## Coiled-coil domain-containing 51 (ccdc51), Danio rerio

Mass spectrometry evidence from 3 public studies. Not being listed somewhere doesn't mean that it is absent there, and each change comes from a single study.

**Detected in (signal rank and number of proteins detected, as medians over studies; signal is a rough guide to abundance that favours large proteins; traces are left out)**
• ventricle  #1200 of 5000 (1 study)
• atrium  #1400 of 5300 (1 study)
• larval trunk  #2500 of 6800 (1 study)
• sperm  #3200 of 4700 (1 study)